Title: ANG, Angiogenin in Sus scrofa

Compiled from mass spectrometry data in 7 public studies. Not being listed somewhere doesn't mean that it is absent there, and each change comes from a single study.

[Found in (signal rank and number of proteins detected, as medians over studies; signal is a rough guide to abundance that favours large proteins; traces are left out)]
• articular cartilage [#160 of 520 (1 study)]
• pancreas [#2900 of 6500 (2 studies, 1600 to 4200)]

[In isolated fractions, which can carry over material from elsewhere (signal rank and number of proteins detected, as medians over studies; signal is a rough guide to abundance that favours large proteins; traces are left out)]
• seminal plasma, extracellular vesicles [#120 of 1200 (3 studies, 120 to 330)]

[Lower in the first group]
• blood plasma of female Yorkshire pigs depleted of abundant proteins, 36 h into the experiment; abdominal sepsis with early APRV vs sham laparotomy: 1.6-fold (n=4)